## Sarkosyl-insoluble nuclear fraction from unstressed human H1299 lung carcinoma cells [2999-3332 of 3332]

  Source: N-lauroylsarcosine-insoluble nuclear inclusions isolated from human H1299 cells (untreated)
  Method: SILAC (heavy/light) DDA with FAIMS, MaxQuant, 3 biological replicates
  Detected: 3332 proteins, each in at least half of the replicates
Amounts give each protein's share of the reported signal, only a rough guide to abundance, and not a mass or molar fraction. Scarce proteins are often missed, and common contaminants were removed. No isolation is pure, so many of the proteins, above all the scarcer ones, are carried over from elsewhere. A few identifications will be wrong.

Protein diaphanous homolog 3 (DIAPH3): 3 ppm, detected in 2 of 3; G-protein coupled receptor-associated sorting protein 2 (GPRASP2): 3 ppm, detected in 2 of 3; Plastin-1 (PLS1): 2.9 ppm; Deoxyribonuclease TATDN1 (TATDN1): 2.9 ppm; RAB6A-GEF complex partner protein 2 (RGP1): 2.9 ppm; E3 ubiquitin-protein ligase TRIM47 (TRIM47): 2.9 ppm, detected in 2 of 3; Conserved oligomeric Golgi complex subunit 5 (COG5): 2.9 ppm, detected in 2 of 3; UV-stimulated scaffold protein A (UVSSA): 2.9 ppm, detected in 2 of 3; Tyrosine-protein phosphatase non-receptor type 11 (PTPN11): 2.9 ppm, detected in 2 of 3; RAC-beta serine/threonine-protein kinase (AKT2): 2.9 ppm; DCN1-like protein 5 (DCUN1D5): 2.9 ppm, detected in 2 of 3.
Zinc finger and BTB domain-containing protein 9 (ZBTB9): 2.9 ppm, detected in 2 of 3; Dual specificity protein phosphatase 23 (DUSP23): 2.9 ppm, detected in 2 of 3; Leucine-rich repeat and calponin homology domain-containing protein 2 (LRCH2): 2.9 ppm; Catenin beta-1 (CTNNB1): 2.9 ppm, detected in 2 of 3; Nuclear receptor 2C2-associated protein (NR2C2AP): 2.8 ppm, detected in 2 of 3; BBSome complex assembly protein BBS10 (BBS10): 2.8 ppm; C-Maf-inducing protein (CMIP): 2.8 ppm, detected in 2 of 3; Pseudouridylate synthase PUS7L (PUS7L): 2.8 ppm, detected in 2 of 3; Serum response factor-binding protein 1 (SRFBP1): 2.8 ppm; Terminal nucleotidyltransferase 4B (TENT4B): 2.8 ppm, detected in 2 of 3; Lung adenoma susceptibility protein 2 (LAS2): 2.8 ppm.
DDB1- and CUL4-associated factor 1 (DCAF1): 2.8 ppm, detected in 2 of 3; Paladin (PALD1): 2.8 ppm, detected in 2 of 3; Striatin-3 (STRN3): 2.8 ppm, detected in 2 of 3; Trafficking protein particle complex subunit 12 (TRAPPC12): 2.7 ppm, detected in 2 of 3; KAT8 regulatory NSL complex subunit 2 (KANSL2): 2.7 ppm, detected in 2 of 3; Lysophospholipid acyltransferase 5 (LPCAT3): 2.7 ppm; DNA repair and recombination protein RAD54B (RAD54B): 2.7 ppm, detected in 2 of 3; Renin receptor (ATP6AP2): 2.7 ppm; Sterile alpha motif domain-containing protein 1 (SAMD1): 2.7 ppm, detected in 2 of 3; Aldehyde dehydrogenase X, mitochondrial (ALDH1B1): 2.7 ppm, detected in 2 of 3; Vacuolar protein sorting-associated protein 53 homolog (VPS53): 2.7 ppm.
Leucine-rich repeat-containing protein 1 (LRRC1): 2.7 ppm; UMP-CMP kinase (CMPK1): 2.7 ppm, detected in 2 of 3; Geranylgeranyl transferase type-2 subunit alpha (RABGGTA): 2.7 ppm, detected in 2 of 3; Protein KHNYN (KHNYN): 2.7 ppm, detected in 2 of 3; Endoplasmic reticulum lectin 1 (ERLEC1): 2.7 ppm, detected in 2 of 3; Mediator of RNA polymerase II transcription subunit 23 (MED23): 2.7 ppm; Mediator of RNA polymerase II transcription subunit 12 (MED12): 2.7 ppm; Phosphatidylinositol-3,5-bisphosphate 3-phosphatase MTMR6 (MTMR6): 2.7 ppm; Glutamine amidotransferase-like class 1 domain-containing protein 1 (GATD1): 2.7 ppm; Dipeptidyl peptidase 2 (DPP7): 2.6 ppm, detected in 2 of 3; Acidic fibroblast growth factor intracellular-binding protein (FIBP): 2.6 ppm.
Vacuolar protein sorting-associated protein 26C (VPS26C): 2.6 ppm, detected in 2 of 3; Metal cation symporter ZIP14 (SLC39A14): 2.6 ppm, detected in 2 of 3; Mitochondrial basic amino acids transporter (SLC25A29): 2.6 ppm, detected in 2 of 3; Sterol carrier protein 2 (SCP2): 2.6 ppm, detected in 2 of 3; Neuroepithelial cell-transforming gene 1 protein (NET1): 2.6 ppm; CCR4-NOT transcription complex subunit 6 (CNOT6): 2.6 ppm; NADH dehydrogenase [ubiquinone] 1 beta subcomplex subunit 10 (NDUFB10): 2.6 ppm, detected in 2 of 3; CD2-associated protein (CD2AP): 2.6 ppm, detected in 2 of 3; Gamma-enolase (ENO2): 2.6 ppm, detected in 2 of 3; Carbohydrate sulfotransferase 14 (CHST14): 2.6 ppm; Cyclin-C (CCNC): 2.6 ppm.
Sorting nexin-12 (SNX12): 2.6 ppm, detected in 2 of 3; Sex comb on midleg-like protein 1 (SCML1): 2.6 ppm, detected in 2 of 3; Ras-related GTP-binding protein A (RRAGA/RRAGB): 2.6 ppm, detected in 2 of 3; Protein NDRG3 (NDRG3): 2.6 ppm, detected in 2 of 3; Protein timeless homolog (TIMELESS): 2.6 ppm; Guanine nucleotide-exchange factor SEC12 (PREB): 2.6 ppm, detected in 2 of 3; General transcription factor IIH subunit 4 (GTF2H4): 2.5 ppm; Protein mono-ADP-ribosyltransferase PARP12 (PARP12): 2.5 ppm, detected in 2 of 3; Phosphatidylinositol 3,4,5-trisphosphate 5-phosphatase 2 (INPPL1): 2.5 ppm, detected in 2 of 3; Exportin-7 (XPO7): 2.5 ppm; Ubiquinone biosynthesis monooxygenase COQ6, mitochondrial (COQ6): 2.5 ppm, detected in 2 of 3.
E3 ubiquitin-protein ligase RNF168 (RNF168): 2.5 ppm, detected in 2 of 3; UBX domain-containing protein 7 (UBXN7): 2.5 ppm; Probable ATP-dependent RNA helicase DHX34 (DHX34): 2.5 ppm, detected in 2 of 3; Patatin-like phospholipase domain-containing protein 2 (PNPLA2): 2.5 ppm, detected in 2 of 3; MOB kinase activator 1B (MOB1B/MOB1A): 2.5 ppm; TATA box-binding protein-associated factor RNA polymerase I subunit D (TAF1D): 2.5 ppm; Conserved oligomeric Golgi complex subunit 1 (COG1): 2.5 ppm; DDB1- and CUL4-associated factor 8 (DCAF8): 2.5 ppm, detected in 2 of 3; Endoplasmic reticulum membrane protein complex subunit 7 (EMC7): 2.4 ppm, detected in 2 of 3; Nardilysin (NRDC): 2.4 ppm; Methylosome subunit pICln (CLNS1A): 2.4 ppm, detected in 2 of 3.
E3 ubiquitin-protein ligase RNF14 (RNF14): 2.4 ppm, detected in 2 of 3; DNA-dependent metalloprotease SPRTN (SPRTN): 2.4 ppm, detected in 2 of 3; Tubulin-specific chaperone C (TBCC): 2.4 ppm; Rab11 family-interacting protein 5 (RAB11FIP5): 2.4 ppm, detected in 2 of 3; Neurofibromin (NF1): 2.4 ppm, detected in 2 of 3; Transmembrane protein 214 (TMEM214): 2.4 ppm, detected in 2 of 3; Renalase (RNLS): 2.4 ppm, detected in 2 of 3; TGF-beta receptor type-2 (TGFBR2): 2.4 ppm; Ras-related protein Rab-34 (RAB34): 2.4 ppm; RNA-binding protein 41 (RBM41): 2.4 ppm; E1A-binding protein p400 (EP400): 2.4 ppm, detected in 2 of 3.
Pseudouridylate synthase TRUB2, mitochondrial (TRUB2): 2.4 ppm; Major facilitator superfamily domain-containing protein 10 (MFSD10): 2.4 ppm; Coiled-coil domain-containing protein 15 (CCDC15): 2.4 ppm, detected in 2 of 3; Lymphoid-specific helicase (HELLS): 2.4 ppm, detected in 2 of 3; Calcium-transporting ATPase type 2C member 1 (ATP2C1): 2.4 ppm, detected in 2 of 3; Grancalcin (GCA): 2.4 ppm; Arylsulfatase B (ARSB): 2.4 ppm, detected in 2 of 3; Tubby-related protein 3 (TULP3): 2.4 ppm; Nucleolar and spindle-associated protein 1 (NUSAP1): 2.3 ppm, detected in 2 of 3; ADP-ribosylation factor GTPase-activating protein 3 (ARFGAP3): 2.3 ppm, detected in 2 of 3; Neuronal acetylcholine receptor subunit alpha-5 (CHRNA5): 2.3 ppm, detected in 2 of 3.
Homeobox protein Hox-B4 (HOXB4): 2.3 ppm, detected in 2 of 3; DNA annealing helicase and endonuclease ZRANB3 (ZRANB3): 2.3 ppm, detected in 2 of 3; Phosphatidylinositol 5-phosphate 4-kinase type-2 gamma (PIP4K2C): 2.3 ppm, detected in 2 of 3; BAR/IMD domain-containing adapter protein 2 (BAIAP2): 2.3 ppm; Polyhomeotic-like protein 2 (PHC2): 2.3 ppm, detected in 2 of 3; BTB/POZ domain-containing protein KCTD6 (KCTD6): 2.3 ppm, detected in 2 of 3; KN motif and ankyrin repeat domain-containing protein 2 (KANK2): 2.3 ppm, detected in 2 of 3; Caspase recruitment domain-containing protein 10 (CARD10): 2.3 ppm, detected in 2 of 3; Protein Jade-1 (JADE1): 2.3 ppm, detected in 2 of 3; tRNA endonuclease ANKZF1 (ANKZF1): 2.3 ppm; DnaJ homolog subfamily C member 8 (DNAJC8): 2.2 ppm, detected in 2 of 3.
Ras-related protein Rab-43 (RAB43): 2.2 ppm; E3 ubiquitin-protein ligase TRAF7 (TRAF7): 2.2 ppm, detected in 2 of 3; Nuclear protein AMMECR1 (AMMECR1): 2.2 ppm, detected in 2 of 3; Chloride intracellular channel protein 4 (CLIC4): 2.2 ppm, detected in 2 of 3; Serine/threonine-protein kinase 10 (STK10): 2.2 ppm; E3 ubiquitin-protein ligase RNF149 (RNF149): 2.2 ppm, detected in 2 of 3; Dynactin subunit 3 (DCTN3): 2.2 ppm, detected in 2 of 3; SH3 domain-binding protein 4 (SH3BP4): 2.2 ppm, detected in 2 of 3; Peroxiredoxin-like 2A (PRXL2A): 2.2 ppm, detected in 2 of 3; RING finger protein 44 (RNF44/RNF38): 2.2 ppm, detected in 2 of 3; Polypeptide N-acetylgalactosaminyltransferase 2 (GALNT2): 2.2 ppm.
Serine/threonine-protein kinase ATR (ATR): 2.2 ppm, detected in 2 of 3; FH1/FH2 domain-containing protein 1 (FHOD1): 2.2 ppm; Ankyrin repeat and SOCS box protein 6 (ASB6): 2.2 ppm; Phosphorylase b kinase regulatory subunit alpha, skeletal muscle isoform (PHKA1): 2.1 ppm, detected in 2 of 3; Guanine nucleotide exchange protein SMCR8 (SMCR8): 2.1 ppm, detected in 2 of 3; Exocyst complex component 4 (EXOC4): 2.1 ppm, detected in 2 of 3; NADP-dependent malic enzyme (ME1): 2.1 ppm, detected in 2 of 3; Lon protease homolog 2, peroxisomal (LONP2): 2.1 ppm; Signal-induced proliferation-associated protein 1 (SIPA1): 2.1 ppm, detected in 2 of 3; NEDD4-binding protein 2-like 2 (N4BP2L2): 2.1 ppm, detected in 2 of 3; Zinc finger and BTB domain-containing protein 1 (ZBTB1): 2.1 ppm, detected in 2 of 3.
5-taurinomethyluridine-[tRNA] synthase subunit GTPB3, mitochondrial (GTPBP3): 2.1 ppm, detected in 2 of 3; UV radiation resistance-associated gene protein (UVRAG): 2.1 ppm; Signal transducer and activator of transcription 2 (STAT2): 2.1 ppm, detected in 2 of 3; Spermatid perinuclear RNA-binding protein (STRBP): 2.1 ppm; Metastasis-associated protein MTA3 (MTA3): 2.1 ppm, detected in 2 of 3; Prostaglandin reductase 2 (PTGR2): 2.1 ppm, detected in 2 of 3; Laminin subunit gamma-1 (LAMC1): 2.1 ppm, detected in 2 of 3; DNA replication factor Cdt1 (CDT1): 2.1 ppm, detected in 2 of 3; Procollagen-lysine,2-oxoglutarate 5-dioxygenase 2 (PLOD2): 2.1 ppm, detected in 2 of 3; 2'-5'-oligoadenylate synthase 3 (OAS3): 2.1 ppm, detected in 2 of 3; Annexin A7 (ANXA7): 2 ppm, detected in 2 of 3.
Phosphatidylinositol 4,5-bisphosphate 3-kinase catalytic subunit beta isoform (PIK3CB): 2 ppm, detected in 2 of 3; Zinc finger protein 107 (ZNF107/ZNF43): 2 ppm, detected in 2 of 3; Protein Hikeshi (HIKESHI): 2 ppm; Short transient receptor potential channel 4-associated protein (TRPC4AP): 2 ppm, detected in 2 of 3; Poly [ADP-ribose] polymerase tankyrase-2 (TNKS2): 2 ppm, detected in 2 of 3; SPRY domain-containing SOCS box protein 3 (SPSB3): 2 ppm, detected in 2 of 3; DNA dC->dU-editing enzyme APOBEC-3D (APOBEC3D/APOBEC3B): 2 ppm, detected in 2 of 3; Serine/threonine-protein phosphatase 2A activator (PTPA): 2 ppm; Tripartite motif-containing protein 59 (TRIM59): 2 ppm; Protein TALPID3 (KIAA0586): 2 ppm, detected in 2 of 3; Integrator complex subunit 2 (INTS2): 2 ppm, detected in 2 of 3.
Gypsy retrotransposon integrase-like protein 1 (GIN1): 2 ppm, detected in 2 of 3; Vacuolar protein sorting-associated protein 37A (VPS37A): 2 ppm, detected in 2 of 3; Meiosis regulator and mRNA stability factor 1 (MARF1): 2 ppm, detected in 2 of 3; Bromo adjacent homology domain-containing 1 protein (BAHD1): 2 ppm; Protein SCAF11 (SCAF11): 2 ppm, detected in 2 of 3; Mitofusin-1 (MFN1): 2 ppm, detected in 2 of 3; mRNA-decapping enzyme 1A (DCP1A): 2 ppm, detected in 2 of 3; CST complex subunit CTC1 (CTC1): 2 ppm, detected in 2 of 3; Inositol 1,4,5-trisphosphate receptor-interacting protein-like 2 (ITPRIPL2): 2 ppm, detected in 2 of 3; Diacylglycerol kinase epsilon (DGKE): 2 ppm; Apoptosis-resistant E3 ubiquitin protein ligase 1 (AREL1): 2 ppm, detected in 2 of 3.
Wings apart-like protein homolog (WAPL): 2 ppm, detected in 2 of 3; Clathrin heavy chain 2 (CLTCL1): 1.9 ppm; Cell division control protein 45 homolog (CDC45): 1.9 ppm, detected in 2 of 3; Katanin p80 WD40 repeat-containing subunit B1 (KATNB1): 1.9 ppm, detected in 2 of 3; Presenilin-associated rhomboid-like protein, mitochondrial (PARL): 1.9 ppm, detected in 2 of 3; Probable ATP-dependent RNA helicase DDX20 (DDX20): 1.9 ppm, detected in 2 of 3; Arginyl-tRNA--protein transferase 1 (ATE1): 1.9 ppm, detected in 2 of 3; Aryl hydrocarbon receptor (AHR): 1.9 ppm, detected in 2 of 3; Exonuclease 3'-5' domain-containing protein 2 (EXD2): 1.9 ppm, detected in 2 of 3; TGF-beta receptor type-1 (TGFBR1): 1.9 ppm, detected in 2 of 3; Very large A-kinase anchor protein (CRYBG3): 1.9 ppm.
Src kinase-associated phosphoprotein 2 (SKAP2): 1.9 ppm, detected in 2 of 3; Phosphatidylinositol-3,5-bisphosphate 3-phosphatase MTMR14 (MTMR14): 1.9 ppm; Zinc finger protein 106 (ZNF106): 1.9 ppm, detected in 2 of 3; Zinc finger protein 267 (ZNF267): 1.9 ppm, detected in 2 of 3; Tetratricopeptide repeat protein 4 (TTC4): 1.9 ppm; Integrator complex subunit 14 (INTS14): 1.8 ppm, detected in 2 of 3; Repressor of RNA polymerase III transcription MAF1 homolog (MAF1): 1.8 ppm, detected in 2 of 3; Disintegrin and metalloproteinase domain-containing protein 10 (ADAM10): 1.8 ppm; Ribonuclease P protein subunit p20 (POP7): 1.8 ppm, detected in 2 of 3; CCR4-NOT transcription complex subunit 11 (CNOT11): 1.8 ppm, detected in 2 of 3; Maestro heat-like repeat-containing protein family member 1 (MROH1): 1.8 ppm, detected in 2 of 3.
Ribonuclease H2 subunit A (RNASEH2A): 1.8 ppm, detected in 2 of 3; G1/S-specific cyclin-D1 (CCND1): 1.8 ppm, detected in 2 of 3; E3 ubiquitin-protein ligase ZFP91 (ZFP91): 1.8 ppm, detected in 2 of 3; Mitochondrial fission regulator 2 (MTFR2): 1.8 ppm, detected in 2 of 3; Cytoskeleton-associated protein 2 (CKAP2): 1.8 ppm, detected in 2 of 3; Ubiquitin carboxyl-terminal hydrolase 42 (USP42): 1.8 ppm, detected in 2 of 3; Opioid growth factor receptor (OGFR): 1.8 ppm, detected in 2 of 3; Fasciculation and elongation protein zeta-2 (FEZ2): 1.8 ppm; Ceramide glucosyltransferase (UGCG): 1.8 ppm, detected in 2 of 3; Inositol 1,4,5-trisphosphate receptor-interacting protein (ITPRIP): 1.8 ppm, detected in 2 of 3; Acyl-CoA dehydrogenase family member 10 (ACAD10): 1.8 ppm.
Centromere protein F (CENPF): 1.8 ppm, detected in 2 of 3; Ubiquitin-like-conjugating enzyme ATG3 (ATG3): 1.8 ppm, detected in 2 of 3; DNA primase large subunit (PRIM2): 1.7 ppm, detected in 2 of 3; CREB3 regulatory factor (CREBRF): 1.7 ppm; Inverted formin-2 (INF2): 1.7 ppm, detected in 2 of 3; Probable splicing factor YJU2B (YJU2B): 1.7 ppm, detected in 2 of 3; Kinetochore protein Spc25 (SPC25): 1.7 ppm, detected in 2 of 3; Myocyte-specific enhancer factor 2D (MEF2D): 1.7 ppm; Zinc finger C3H1 domain-containing protein (ZFC3H1): 1.7 ppm, detected in 2 of 3; Phosphatidylinositol 3-kinase catalytic subunit type 3 (PIK3C3): 1.7 ppm, detected in 2 of 3; Nocturnin (NOCT): 1.7 ppm.
DNA-binding protein SATB2 (SATB2): 1.7 ppm, detected in 2 of 3; Pleckstrin homology domain-containing family F member 1 (PLEKHF1): 1.7 ppm, detected in 2 of 3; E3 ubiquitin-protein ligase SHPRH (SHPRH): 1.7 ppm, detected in 2 of 3; Glutamate--cysteine ligase catalytic subunit (GCLC): 1.7 ppm, detected in 2 of 3; Ankyrin repeat domain-containing protein 42 (ANKRD42): 1.7 ppm, detected in 2 of 3; Pleckstrin homology domain-containing family A member 1 (PLEKHA1): 1.7 ppm, detected in 2 of 3; DNA-directed RNA polymerase III subunit RPC3 (POLR3C): 1.7 ppm, detected in 2 of 3; Protein bicaudal D homolog 2 (BICD2): 1.6 ppm, detected in 2 of 3; Integrin-linked kinase-associated serine/threonine phosphatase 2C (ILKAP): 1.6 ppm, detected in 2 of 3; Magnesium transporter NIPA1 (NIPA1): 1.6 ppm, detected in 2 of 3; Thioredoxin-related transmembrane protein 2 (TMX2): 1.6 ppm, detected in 2 of 3.
snRNA-activating protein complex subunit 4 (SNAPC4): 1.6 ppm; Negative elongation factor C/D (NELFCD): 1.6 ppm, detected in 2 of 3; tRNA selenocysteine 1-associated protein 1 (TRNAU1AP): 1.6 ppm, detected in 2 of 3; Aldehyde dehydrogenase, mitochondrial (ALDH2): 1.6 ppm; V-type proton ATPase subunit C 1 (ATP6V1C1): 1.6 ppm, detected in 2 of 3; Zinc finger and BTB domain-containing protein 6 (ZBTB6): 1.6 ppm, detected in 2 of 3; Calcium/calmodulin-dependent protein kinase type IV (CAMK4): 1.6 ppm; Zinc finger protein 518B (ZNF518B): 1.6 ppm, detected in 2 of 3; Zinc finger protein ZXDC (ZXDC): 1.6 ppm, detected in 2 of 3; Threonine--tRNA ligase 2, cytoplasmic (TARS3): 1.6 ppm, detected in 2 of 3; Cytoplasmic dynein 2 heavy chain 1 (DYNC2H1): 1.6 ppm, detected in 2 of 3.
Tetratricopeptide repeat protein 7B (TTC7B): 1.6 ppm, detected in 2 of 3; NCK-interacting protein with SH3 domain (NCKIPSD): 1.6 ppm, detected in 2 of 3; Thyroid receptor-interacting protein 11 (TRIP11): 1.6 ppm; Pre-mRNA-splicing factor CWC22 homolog (CWC22): 1.5 ppm, detected in 2 of 3; General transcription factor IIH subunit 3 (GTF2H3): 1.5 ppm; Mini-chromosome maintenance complex-binding protein (MCMBP): 1.5 ppm; Syndetin (VPS50): 1.5 ppm; Sec1 family domain-containing protein 2 (SCFD2): 1.5 ppm, detected in 2 of 3; Myotubularin-related protein 12 (MTMR12): 1.5 ppm; STE20-related kinase adapter protein alpha (STRADA): 1.5 ppm, detected in 2 of 3; Pre-mRNA-splicing factor SPF27 (BCAS2): 1.5 ppm, detected in 2 of 3.
Focadhesin (FOCAD): 1.5 ppm, detected in 2 of 3; Pantothenate kinase 3 (PANK3): 1.5 ppm; Hormone-sensitive lipase (LIPE): 1.5 ppm, detected in 2 of 3; Forkhead box protein M1 (FOXM1): 1.5 ppm; E3 ubiquitin-protein ligase Arkadia (RNF111): 1.5 ppm; Beta-catenin-like protein 1 (CTNNBL1): 1.4 ppm, detected in 2 of 3; Actin filament-associated protein 1 (AFAP1): 1.4 ppm, detected in 2 of 3; Iron-sulfur cluster assembly 2 homolog, mitochondrial (ISCA2): 1.4 ppm, detected in 2 of 3; YEATS domain-containing protein 4 (YEATS4): 1.4 ppm, detected in 2 of 3; Arginine-glutamic acid dipeptide repeats protein (RERE): 1.4 ppm; Ras-related protein Rab-21 (RAB21): 1.4 ppm, detected in 2 of 3.
Caspase-8 (CASP8): 1.4 ppm, detected in 2 of 3; Suppressor of cytokine signaling 3 (SOCS3): 1.4 ppm, detected in 2 of 3; SH2B adapter protein 3 (SH2B3): 1.4 ppm; GPI-anchor transamidase component PIGT (PIGT): 1.4 ppm; Cyclin-G1 (CCNG1): 1.4 ppm, detected in 2 of 3; Phospholipase B-like 1 (PLBD1): 1.4 ppm, detected in 2 of 3; DnaJ homolog subfamily B member 4 (DNAJB4): 1.4 ppm, detected in 2 of 3; Kanadaptin (SLC4A1AP): 1.4 ppm; Lysine-specific demethylase 4D (KDM4D/KDM4F/KDM4E): 1.3 ppm, detected in 2 of 3; Merlin (NF2): 1.3 ppm; E3 ubiquitin-protein transferase RMND5B (RMND5B): 1.3 ppm, detected in 2 of 3.
Trafficking protein particle complex subunit 11 (TRAPPC11): 1.3 ppm, detected in 2 of 3; E3 SUMO-protein ligase NSE2 (NSMCE2): 1.3 ppm; Sorting nexin-30 (SNX30): 1.3 ppm, detected in 2 of 3; Serine beta-lactamase-like protein LACTB, mitochondrial (LACTB): 1.3 ppm, detected in 2 of 3; Rotatin (RTTN): 1.3 ppm, detected in 2 of 3; DnaJ homolog subfamily C member 7 (DNAJC7): 1.3 ppm, detected in 2 of 3; Putative Polycomb group protein ASXL2 (ASXL2): 1.3 ppm, detected in 2 of 3; Sulfiredoxin-1 (SRXN1): 1.3 ppm, detected in 2 of 3; Zinc finger protein 226 (ZNF226): 1.3 ppm, detected in 2 of 3; Ribosomal oxygenase 2 (RIOX2): 1.3 ppm, detected in 2 of 3; ATP synthase peripheral stalk subunit d, mitochondrial (ATP5PD): 1.2 ppm, detected in 2 of 3.
Beta-1,4-galactosyltransferase 5 (B4GALT5): 1.2 ppm; Dynein regulatory complex subunit 4 (GAS8): 1.2 ppm, detected in 2 of 3; Integrator complex subunit 12 (INTS12): 1.2 ppm, detected in 2 of 3; ATP synthase mitochondrial F1 complex assembly factor 1 (ATPAF1): 1.2 ppm, detected in 2 of 3; Ribonucleoside-diphosphate reductase large subunit (RRM1): 1.2 ppm, detected in 2 of 3; Coiled-coil domain-containing protein 137 (CCDC137): 1.2 ppm; Iron-responsive element-binding protein 2 (IREB2): 1.2 ppm; F-box only protein 38 (FBXO38): 1.2 ppm, detected in 2 of 3; cAMP-dependent protein kinase type I-beta regulatory subunit (PRKAR1B): 1.2 ppm, detected in 2 of 3; Centromere protein P (CENPP): 1.2 ppm, detected in 2 of 3; Phosphoacetylglucosamine mutase (PGM3): 1.2 ppm, detected in 2 of 3.
CD2 antigen cytoplasmic tail-binding protein 2 (CD2BP2): 1.1 ppm; Folylpolyglutamate synthase, mitochondrial (FPGS): 1.1 ppm, detected in 2 of 3; EKC/KEOPS complex subunit TP53RK (TP53RK): 1.1 ppm; Retinoid-inducible serine carboxypeptidase (SCPEP1): 1.1 ppm, detected in 2 of 3; Jerky protein homolog (JRK): 1 ppm, detected in 2 of 3; Phospholipid scramblase 1 (PLSCR1): 1 ppm; Dedicator of cytokinesis protein 1 (DOCK1): 1 ppm, detected in 2 of 3; THAP domain-containing protein 5 (THAP5): 0.99 ppm, detected in 2 of 3; NIF3-like protein 1 (NIF3L1): 0.99 ppm, detected in 2 of 3; Interferon-induced helicase C domain-containing protein 1 (IFIH1): 0.98 ppm, detected in 2 of 3; Ubiquitin carboxyl-terminal hydrolase BAP1 (BAP1): 0.97 ppm, detected in 2 of 3.
Diacylglycerol kinase delta (DGKD): 0.94 ppm; Dystrophia myotonica WD repeat-containing protein (DMWD): 0.93 ppm; Leucine-rich repeat and calponin homology domain-containing protein 4 (LRCH4): 0.92 ppm, detected in 2 of 3; Cytosolic 5'-nucleotidase 3A (NT5C3A): 0.91 ppm, detected in 2 of 3; Telomere-associated protein RIF1 (RIF1): 0.88 ppm, detected in 2 of 3; Cysteine protease ATG4D (ATG4D): 0.88 ppm; E3 ubiquitin-protein ligase SH3RF2 (SH3RF2): 0.84 ppm, detected in 2 of 3; Mitogen-activated protein kinase 7 (MAPK7): 0.83 ppm, detected in 2 of 3; Rho guanine nucleotide exchange factor 17 (ARHGEF17): 0.82 ppm, detected in 2 of 3; Spindle and kinetochore-associated protein 3 (SKA3): 0.81 ppm; Intraflagellar transport protein 56 (IFT56): 0.81 ppm, detected in 2 of 3.
Elongator complex protein 6 (ELP6): 0.8 ppm, detected in 2 of 3; Protein BANP (BANP): 0.79 ppm, detected in 2 of 3; Uncharacterized protein C2orf42 (C2orf42): 0.78 ppm, detected in 2 of 3; Protein mono-ADP-ribosyltransferase PARP14 (PARP14): 0.78 ppm, detected in 2 of 3; Ribonuclease P protein subunit p38 (RPP38): 0.77 ppm, detected in 2 of 3; Toll-interacting protein (TOLLIP): 0.75 ppm, detected in 2 of 3; H(+)/Cl(-) exchange transporter 6 (CLCN6): 0.74 ppm, detected in 2 of 3; Fanconi anemia group D2 protein (FANCD2): 0.72 ppm, detected in 2 of 3; Regulator of MON1-CCZ1 complex (RMC1): 0.72 ppm, detected in 2 of 3; Protein FAM199X (FAM199X): 0.67 ppm, detected in 2 of 3; Intermembrane lipid transfer protein VPS13B (VPS13B): 0.65 ppm.
Protein downstream neighbor of Son (DONSON): 0.65 ppm; Nuclear autoantigen Sp-100 (SP100): 0.59 ppm, detected in 2 of 3; Sec1 family domain-containing protein 1 (SCFD1): 0.58 ppm, detected in 2 of 3; Transcription regulator protein BACH1 (BACH1): 0.56 ppm, detected in 2 of 3; Ribonucleoside-diphosphate reductase subunit M2 B (RRM2B): 0.55 ppm, detected in 2 of 3; Chromodomain-helicase-DNA-binding protein 6 (CHD6): 0.55 ppm, detected in 2 of 3; Induced myeloid leukemia cell differentiation protein Mcl-1 (MCL1): 0.52 ppm, detected in 2 of 3; Fanconi anemia group B protein (FANCB): 0.52 ppm, detected in 2 of 3; Actin-histidine N-methyltransferase (SETD3): 0.45 ppm, detected in 2 of 3; Glutamate-rich protein 1 (ERICH1): 0.45 ppm; TBC1 domain family member 9B (TBC1D9B): 0.43 ppm, detected in 2 of 3.
Homologous recombination OB-fold protein (HROB): 0.38 ppm, detected in 2 of 3; Exostosin-2 (EXT2): 0.35 ppm, detected in 2 of 3; Folliculin-interacting protein 1 (FNIP1): 0.29 ppm, detected in 2 of 3; Protein transport protein Sec24B (SEC24B): 0.22 ppm, detected in 2 of 3.